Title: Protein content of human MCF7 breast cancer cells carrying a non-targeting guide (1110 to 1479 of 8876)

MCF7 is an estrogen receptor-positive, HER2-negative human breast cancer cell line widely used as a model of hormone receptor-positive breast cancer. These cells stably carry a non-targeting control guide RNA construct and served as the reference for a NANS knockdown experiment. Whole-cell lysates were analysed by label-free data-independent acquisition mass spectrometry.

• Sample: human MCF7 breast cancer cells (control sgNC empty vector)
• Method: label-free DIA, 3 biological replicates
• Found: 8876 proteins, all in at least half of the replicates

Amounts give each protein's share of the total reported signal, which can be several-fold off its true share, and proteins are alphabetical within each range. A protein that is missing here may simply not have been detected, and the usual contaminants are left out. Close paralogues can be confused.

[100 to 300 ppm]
• ABAT, 4-aminobutyrate aminotransferase, mitochondrial
• ABCE1, ATP-binding cassette sub-family E member 1
• ABHD14B, Putative protein-lysine deacylase ABHD14B
• ACACA, Acetyl-CoA carboxylase 1
• ACAP2, Arf-GAP with coiled-coil, ANK repeat and PH domain-containing protein 2
• ACOT9, Acyl-coenzyme A thioesterase 9, mitochondrial
• ADAM9, Disintegrin and metalloproteinase domain-containing protein 9
• ADH5, Alcohol dehydrogenase class-3
• ADK, Adenosine kinase
• ADSL, Adenylosuccinate lyase
• AIMP1, Aminoacyl tRNA synthase complex-interacting multifunctional protein 1
• AKR7A2, Aflatoxin B1 aldehyde reductase member 2
• ANXA11, Annexin A11
• AP1G1, AP-1 complex subunit gamma-1
• AP4M1, AP-4 complex subunit mu-1
• APOO, MICOS complex subunit MIC26
• AQR, RNA helicase aquarius
• ARFGAP2, ADP-ribosylation factor GTPase-activating protein 2
• ARL3, ADP-ribosylation factor-like protein 3
• ASCC2, Activating signal cointegrator 1 complex subunit 2
• ATAD1, Outer mitochondrial transmembrane helix translocase
• ATP2A3, Sarcoplasmic/endoplasmic reticulum calcium ATPase 3
• ATP2B1, Plasma membrane calcium-transporting ATPase 1
• ATP5MF, ATP synthase F(0) complex subunit f, mitochondrial
• BACC1, BPTF-associated chromatin complex component 1
• BCAS1, Breast carcinoma-amplified sequence 1
• BCLAF1, Bcl-2-associated transcription factor 1
• BID, BH3-interacting domain death agonist
• BRIX1, Ribosome biogenesis protein BRX1 homolog
• BTF3, Transcription factor BTF3
• BTF3L4, Transcription factor BTF3 homolog 4
• C1D, Nuclear nucleic acid-binding protein C1D
• C5orf22, UPF0489 protein C5orf22
• CAPZA1, F-actin-capping protein subunit alpha-1
• CARM1, Histone-arginine methyltransferase CARM1
• CAST, Calpastatin
• CAT, Catalase
• CBR3, Carbonyl reductase [NADPH] 3
• CBS, Cystathionine beta-synthase
• CCDC124, Coiled-coil domain-containing protein 124
• CD44, CD44 antigen
• CDK5, Cyclin-dependent kinase 5
• CDK9, Cyclin-dependent kinase 9
• CEACAM5, Cell adhesion molecule CEACAM5
• CEP72, Centrosomal protein of 72 kDa
• CFDP1, Craniofacial development protein 1
• CHMP1A, Charged multivesicular body protein 1a
• CIAPIN1, Anamorsin
• CLPP, ATP-dependent Clp protease proteolytic subunit, mitochondrial
• CLPTM1L, Lipid scramblase CLPTM1L
• CLPX, ATP-dependent clpX-like chaperone, mitochondrial
• CLTB, Clathrin light chain B
• CLUH, Clustered mitochondria protein homolog
• CNDP2, Cytosolic non-specific dipeptidase
• COLGALT1, Procollagen galactosyltransferase 1
• COMT, Catechol O-methyltransferase
• COPB2, Coatomer subunit beta'
• COX7A2L, Cytochrome c oxidase subunit 7A2-like, mitochondrial
• CPNE1, Copine-1
• CPSF6, Cleavage and polyadenylation specificity factor subunit 6
• CRIP2, Cysteine-rich protein 2
• CSK, Tyrosine-protein kinase CSK
• CSNK1A1, Casein kinase I isoform alpha
• CTNND1, Catenin delta-1
• CTSB, Cathepsin B
• CTU1, Cytoplasmic tRNA 2-thiolation protein 1
• CUTC, Copper homeostasis protein cutC homolog
• CYB5A, Cytochrome b5
• CYFIP1, Cytoplasmic FMR1-interacting protein 1
• CYRIB, CYFIP-related Rac1 interactor B
• DAP3, Small ribosomal subunit protein mS29
• DCUN1D1, DCN1-like protein 1
• DDX42, ATP-dependent RNA helicase DDX42
• DDX6, Probable ATP-dependent RNA helicase DDX6
• DECR2, Peroxisomal 2,4-dienoyl-CoA reductase [(3E)-enoyl-CoA-producing]
• DHODH, Dihydroorotate dehydrogenase (quinone), mitochondrial
• DLAT, Dihydrolipoyllysine-residue acetyltransferase component of pyruvate dehydrogenase complex, mitochondrial
• DLG1, Disks large homolog 1
• DNM3, Dynamin-3
• DPP7, Dipeptidyl peptidase 2
• DPY30, Protein dpy-30 homolog
• DRG1, Developmentally-regulated GTP-binding protein 1
• EBNA1BP2, Probable rRNA-processing protein EBP2
• EED, Polycomb protein EED
• EIF2AK2, Interferon-induced, double-stranded RNA-activated protein kinase
• EIF2B1, Translation initiation factor eIF2B subunit alpha
• EIF3J, Eukaryotic translation initiation factor 3 subunit J
• EIF3M, Eukaryotic translation initiation factor 3 subunit M
• EMC8, ER membrane protein complex subunit 8
• EMG1, Ribosomal RNA small subunit methyltransferase NEP1
• EPHX1, Epoxide hydrolase 1
• EPS8L2, Epidermal growth factor receptor kinase substrate 8-like protein 2
• ERLIN2, Erlin-2
• EXOC4, Exocyst complex component 4
• EXOSC6, Exosome complex component MTR3
• FAF2, FAS-associated factor 2
• FAHD1, Oxaloacetate tautomerase FAHD1, mitochondrial
• FAHD2A, Oxaloacetate tautomerase FAHD2A, mitochondrial
• FAM136A, Protein FAM136A
• FDXR, NADPH:adrenodoxin oxidoreductase, mitochondrial
• FECH, Ferrochelatase, mitochondrial
• FEN1, Flap endonuclease 1
• FIP1L1, Pre-mRNA 3'-end-processing factor FIP1
• FLOT1, Flotillin-1
• FLYWCH1, FLYWCH-type zinc finger-containing protein 1
• FUBP3, Far upstream element-binding protein 3
• GAMT, Guanidinoacetate N-methyltransferase
• GATD3, Glutamine amidotransferase-like class 1 domain-containing protein 3, mitochondrial
• GBA1, Lysosomal acid glucosylceramidase
• GCDH, Glutaryl-CoA dehydrogenase, mitochondrial
• GDF15, Growth/differentiation factor 15
• GEMIN5, Gem-associated protein 5
• GET3, ATPase GET3
• GGCT, Gamma-glutamylcyclotransferase
• GHITM, Growth hormone-inducible transmembrane protein
• GLG1, Golgi apparatus protein 1
• GMPPB, Mannose-1-phosphate guanylyltransferase catalytic subunit beta
• GNPDA1, Glucosamine-6-phosphate deaminase 1
• GORASP2, Golgi reassembly-stacking protein 2
• GOT1, Aspartate aminotransferase, cytoplasmic
• GPATCH1, G patch domain-containing protein 1
• GPHN, Gephyrin
• GRPEL1, GrpE protein homolog 1, mitochondrial
• GTF2F1, General transcription factor IIF subunit 1
• H1-0, Histone H1.0
• HAT1, Histone acetyltransferase type B catalytic subunit
• HDGFL2, Hepatoma-derived growth factor-related protein 2
• HDLBP, Vigilin
• HGH1, Protein HGH1 homolog
• HIBADH, 3-hydroxyisobutyrate dehydrogenase, mitochondrial
• HID1, Protein HID1
• HINT1, Adenosine 5'-monophosphoramidase HINT1
• HMGA1, High mobility group protein HMG-I/HMG-Y
• HMGN5, High mobility group nucleosome-binding domain-containing protein 5
• HPCAL1, Hippocalcin-like protein 1
• HPRT1, Hypoxanthine-guanine phosphoribosyltransferase
• HRAS, GTPase HRas
• HSD17B12, Very-long-chain 3-oxoacyl-CoA reductase
• HSP90AA4P, Putative heat shock protein HSP 90-alpha A4
• HSP90AB4P, Putative heat shock protein HSP 90-beta 4
• HSPA4L, Heat shock 70 kDa protein 4L
• IMMT, MICOS complex subunit MIC60
• IMP3, U3 small nucleolar ribonucleoprotein protein IMP3
• INPP4B, Inositol polyphosphate 4-phosphatase type II
• IPO11, Importin-11
• IPO5, Importin-5
• ISOC2, Isochorismatase domain-containing protein 2
• ITGB1, Integrin beta-1
• ITGB6, Integrin beta-6
• KPNA3, Importin subunit alpha-4
• KPNA6, Importin subunit alpha-7
• KTN1, Kinectin
• LAMP1, Lysosome-associated membrane glycoprotein 1
• LAMTOR1, Ragulator complex protein LAMTOR1
• LIMA1, LIM domain and actin-binding protein 1
• LIN7C, Protein lin-7 homolog C
• LONP1, Lon protease homolog, mitochondrial
• LRRC40, Leucine-rich repeat-containing protein 40
• LSG1, Large subunit GTPase 1 homolog
• LSM14A, Protein LSM14 homolog A
• LSM6, U6 snRNA-associated Sm-like protein LSm6
• LSM8, U6 snRNA-associated Sm-like protein LSm8
• LYPLA1, Acyl-protein thioesterase 1
• LYSMD1, LysM and putative peptidoglycan-binding domain-containing protein 1
• MACROD1, ADP-ribose glycohydrolase MACROD1
• MACROH2A2, Core histone macro-H2A.2
• MAD2L1, Mitotic spindle assembly checkpoint protein MAD2A
• MAGED2, Melanoma-associated antigen D2
• MAP2K2, Dual specificity mitogen-activated protein kinase kinase 2
• MAPK13, Mitogen-activated protein kinase 13
• MAPT, Microtubule-associated protein tau
• MARCKSL1, MARCKS-related protein
• MCF2L, Guanine nucleotide exchange factor DBS
• MEAF6, Chromatin modification-related protein MEAF6
• MESD, LRP chaperone MESD
• METTL1, tRNA (guanine-N(7)-)-methyltransferase
• MGST3, Glutathione S-transferase 3, mitochondrial
• MPDU1, Mannose-P-dolichol utilization defect 1 protein
• MRM3, rRNA methyltransferase 3, mitochondrial
• MRPL1, Large ribosomal subunit protein uL1m
• MRPS15, Small ribosomal subunit protein uS15m
• MRPS22, Small ribosomal subunit protein mS22
• MRPS27, Small ribosomal subunit protein mS27
• MRPS7, Small ribosomal subunit protein uS7m
• MSH2, DNA mismatch repair protein Msh2
• MTCH1, Mitochondrial carrier homolog 1
• MTREX, Exosome RNA helicase MTR4
• MYADM, Myeloid-associated differentiation marker
• MYH14, Myosin-14
• NAA15, N-alpha-acetyltransferase 15, NatA auxiliary subunit
• NAP1L1, Nucleosome assembly protein 1-like 1
• NCAPH, Condensin complex subunit 2
• NCBP2AS2, Protein NCBP2AS2
• NCK1, SH2/SH3 adapter protein NCK1
• NDUFA3, NADH dehydrogenase [ubiquinone] 1 alpha subcomplex subunit 3
• NDUFAF4, NADH dehydrogenase [ubiquinone] 1 alpha subcomplex assembly factor 4
• NDUFAF7, Protein arginine methyltransferase NDUFAF7, mitochondrial
• NDUFS2, NADH dehydrogenase [ubiquinone] iron-sulfur protein 2, mitochondrial
• NDUFV2, NADH dehydrogenase [ubiquinone] flavoprotein 2, mitochondrial
• NLN, Neurolysin, mitochondrial
• NMD3, 60S ribosomal export protein NMD3
• NOC2L, Nucleolar complex protein 2 homolog
• NOL3, Nucleolar protein 3
• NOP2, 28S rRNA (cytosine(4447)-C(5))-methyltransferase
• NPEPL1, Probable aminopeptidase NPEPL1
• NPM3, Nucleoplasmin-3
• NPTN, Neuroplastin
• NRBP1, Nuclear receptor-binding protein
• NSFL1C, NSFL1 cofactor p47
• NTPCR, Cancer-related nucleoside-triphosphatase
• NUP153, Nuclear pore complex protein Nup153
• NUP155, Nuclear pore complex protein Nup155
• NUP188, Nucleoporin NUP188
• NUP50, Nuclear pore complex protein Nup50
• NUP88, Nuclear pore complex protein Nup88
• OCLN, Occludin
• OPA1, Dynamin-like GTPase OPA1, mitochondrial
• PABPC4, Polyadenylate-binding protein 4
• PACSIN2, Protein kinase C and casein kinase substrate in neurons protein 2
• PACSIN3, Protein kinase C and casein kinase substrate in neurons protein 3
• PAFAH1B1, Platelet-activating factor acetylhydrolase IB subunit beta
• PAIP1, Polyadenylate-binding protein-interacting protein 1
• PARD6B, Partitioning defective 6 homolog beta
• PCNP, PEST proteolytic signal-containing nuclear protein
• PDLIM1, PDZ and LIM domain protein 1
• PDXK, Pyridoxal kinase
• PELP1, Proline-, glutamic acid- and leucine-rich protein 1
• PHLDA2, Pleckstrin homology-like domain family A member 2
• PITPNB, Phosphatidylinositol transfer protein beta isoform
• PLBD2, Putative phospholipase B-like 2
• PLEKHA6, Pleckstrin homology domain-containing family A member 6
• PLEKHF1, Pleckstrin homology domain-containing family F member 1
• PLS1, Plastin-1
• PMM2, Phosphomannomutase 2
• PMPCA, Mitochondrial-processing peptidase subunit alpha
• PNN, Pinin
• PNPT1, Polyribonucleotide nucleotidyltransferase 1, mitochondrial
• POLR1D, DNA-directed RNA polymerases I and III subunit RPAC2
• POLR2H, DNA-directed RNA polymerases I, II, and III subunit RPABC3
• PPA2, Inorganic pyrophosphatase 2, mitochondrial
• PPID, Peptidyl-prolyl cis-trans isomerase D
• PPIF, Peptidyl-prolyl cis-trans isomerase F, mitochondrial
• PPIH, Peptidyl-prolyl cis-trans isomerase H
• PPIL1, Peptidyl-prolyl cis-trans isomerase-like 1
• PPP1CB, Serine/threonine-protein phosphatase PP1-beta catalytic subunit
• PPP2CA, Serine/threonine-protein phosphatase 2A catalytic subunit alpha isoform
• PPP2R2A, Serine/threonine-protein phosphatase 2A 55 kDa regulatory subunit B alpha isoform
• PPP3CA, Protein phosphatase 3 catalytic subunit alpha
• PPP6R3, Serine/threonine-protein phosphatase 6 regulatory subunit 3
• PRMT5, Protein arginine N-methyltransferase 5
• PRPF4, U4/U6 small nuclear ribonucleoprotein Prp4
• PRPSAP2, Phosphoribosyl pyrophosphate synthase-associated protein 2
• PRRC2A, Protein PRRC2A
• PSMA2, Proteasome subunit alpha type-2
• PSMA4, Proteasome subunit alpha type-4
• PSMB6, Proteasome subunit beta type-6
• PSMD9, 26S proteasome non-ATPase regulatory subunit 9
• PSME3, Proteasome activator complex subunit 3
• PSPH, Phosphoserine phosphatase
• PTCD3, Small ribosomal subunit protein mS39
• PTGR2, Prostaglandin reductase 2
• PTMS, Parathymosin
• PYCR2, Pyrroline-5-carboxylate reductase 2
• QTRT1, Queuine tRNA-ribosyltransferase catalytic subunit 1
• RAB10, Ras-related protein Rab-10
• RABL6, Rab-like protein 6
• RAE1, mRNA export factor RAE1
• RBM12, RNA-binding protein 12
• RBM28, RNA-binding protein 28
• RBM39, RNA-binding protein 39
• RBM8A, RNA-binding protein 8A
• RER1, Protein RER1
• RFC5, Replication factor C subunit 5
• RHOT2, Mitochondrial Rho GTPase 2
• RIGI, Antiviral innate immune response receptor RIG-I
• RMDN3, Regulator of microtubule dynamics protein 3
• RNF114, E3 ubiquitin-protein ligase RNF114
• RNF213, E3 ubiquitin-protein ligase RNF213
• RPLP1, Large ribosomal subunit protein P1
• RPRD1B, Regulation of nuclear pre-mRNA domain-containing protein 1B
• RPS17, Small ribosomal subunit protein eS17
• RPS21, Small ribosomal subunit protein eS21
• RPS27L, Ribosomal protein eS27-like
• RPS6KB1, Ribosomal protein S6 kinase beta-1
• RRP1, Ribosomal RNA processing protein 1 homolog A
• RRP15, RRP15-like protein
• S100A10, Protein S100-A10
• S100A16, Protein S100-A16
• SAE1, SUMO-activating enzyme subunit 1
• SAP30BP, SAP30-binding protein
• SAR1A, Small COPII coat GTPase SAR1A
• SART1, U4/U6.U5 tri-snRNP-associated protein 1
• SCARB2, Lysosome membrane protein 2
• SEC31A, Protein transport protein Sec31A
• SETD7, Histone-lysine N-methyltransferase SETD7
• SGTA, Small glutamine-rich tetratricopeptide repeat-containing protein alpha
• SH3GL1, Endophilin-A2
• SHTN1, Shootin-1
• SLC12A2, Solute carrier family 12 member 2
• SLC25A10, Mitochondrial dicarboxylate carrier
• SLC27A2, Long-chain fatty acid transport protein 2
• SLC27A4, Long-chain fatty acid transport protein 4
• SLC35A4, SLC35A4 upstream open reading frame protein
• SLC35B2, Adenosine 3'-phospho 5'-phosphosulfate transporter 1
• SLIRP, SRA stem-loop-interacting RNA-binding protein, mitochondrial
• SMARCB1, SWI/SNF-related matrix-associated actin-dependent regulator of chromatin subfamily B member 1
• SMN1, Survival motor neuron protein
• SMS, Spermine synthase
• SNRNP70, U1 small nuclear ribonucleoprotein 70 kDa
• SNRPA, U1 small nuclear ribonucleoprotein A
• SNTB2, Beta-2-syntrophin
• SNX3, Sorting nexin-3
• SNX6, Sorting nexin-6
• SPCS3, Signal peptidase complex subunit 3
• SPTBN2, Spectrin beta chain, non-erythrocytic 2
• SQOR, Sulfide:quinone oxidoreductase, mitochondrial
• SQSTM1, Sequestosome-1
• SRRT, Serrate RNA effector molecule homolog
• SRSF2, Serine/arginine-rich splicing factor 2
• STEAP3, Metalloreductase STEAP3
• STK26, Serine/threonine-protein kinase 26
• STUB1, E3 ubiquitin-protein ligase CHIP
• SUCLG1, Succinate--CoA ligase [ADP/GDP-forming] subunit alpha, mitochondrial
• SYAP1, Synapse-associated protein 1
• TACO1, Translational activator of cytochrome c oxidase 1
• TBRG4, FAST kinase domain-containing protein 4
• TEX264, Testis-expressed protein 264
• TFAM, Transcription factor A, mitochondrial
• THOC2, THO complex subunit 2
• THOP1, Thimet oligopeptidase
• TIMM10, Mitochondrial import inner membrane translocase subunit Tim10
• TIMM8A, Mitochondrial import inner membrane translocase subunit Tim8 A
• TIPRL, TIP41-like protein
• TMED4, Transmembrane emp24 domain-containing protein 4
• TMED7, Transmembrane emp24 domain-containing protein 7
• TMEM43, Transmembrane protein 43
• TMEM65, Transmembrane protein 65
• TMOD3, Tropomodulin-3
• TNPO1, Transportin-1
• TOMM5, Mitochondrial import receptor subunit TOM5 homolog
• TP53I11, Tumor protein p53-inducible protein 11
• TRIM33, E3 ubiquitin-protein ligase TRIM33
• TRMT10C, tRNA methyltransferase 10 homolog C
• TRNT1, CCA tRNA nucleotidyltransferase 1, mitochondrial
• TST, Thiosulfate sulfurtransferase
• TSTD1, Thiosulfate:glutathione sulfurtransferase
• TTC1, Tetratricopeptide repeat protein 1
• TTLL12, Tubulin--tyrosine ligase-like protein 12
• TUBB6, Tubulin beta-6 chain
• UBA5, Ubiquitin-like modifier-activating enzyme 5
• UBA6, Ubiquitin-like modifier-activating enzyme 6
• UBL4A, Ubiquitin-like protein 4A
• UBR4, E3 ubiquitin-protein ligase UBR4
• UNC45A, Protein unc-45 homolog A
• UNG, Uracil-DNA glycosylase
• URM1, Ubiquitin-related modifier 1
• USP5, Ubiquitin carboxyl-terminal hydrolase 5
• VCL, Vinculin
• VGF, Neurosecretory protein VGF
• VKORC1L1, Vitamin K epoxide reductase complex subunit 1-like protein 1
• VPS4B, Vacuolar protein sorting-associated protein 4B
• VTI1B, Vesicle transport through interaction with t-SNAREs homolog 1B
• WARS1, Tryptophan--tRNA ligase, cytoplasmic
• WDR12, Ribosome biogenesis protein WDR12
• WDR33, pre-mRNA 3' end processing protein WDR33
• WDR36, WD repeat-containing protein 36
• WIPF2, WAS/WASL-interacting protein family member 2
• XPNPEP3, Xaa-Pro aminopeptidase 3
• ZC3HAV1, Zinc finger CCCH-type antiviral protein 1
• ZNF318, Zinc finger protein 318